vps10 – Vacuolar protein sorting/targeting protein 10 in Schizosaccharomyces pombe

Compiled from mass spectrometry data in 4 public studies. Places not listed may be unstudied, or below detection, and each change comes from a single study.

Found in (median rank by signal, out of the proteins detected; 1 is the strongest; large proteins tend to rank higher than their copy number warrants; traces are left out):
cultured cells	#1300 of 3000 (2 studies, 1200 to 1400)

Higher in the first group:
Schizosaccharomyces pombe whole-cell lysates | phosphate-free medium for 8 h vs before starvation | 1.5×
Schizosaccharomyces pombe whole-cell lysates | phosphate-free medium for 12 h vs before starvation | 1.7×
Schizosaccharomyces pombe whole-cell lysates | phosphate-free medium for 24 h vs before starvation | 1.6×

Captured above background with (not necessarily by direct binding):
anti-GFP pull-downs from fission yeast cells | Hap2-GFP pull-down vs untagged control | quantified only in Hap2-GFP bait (n=3)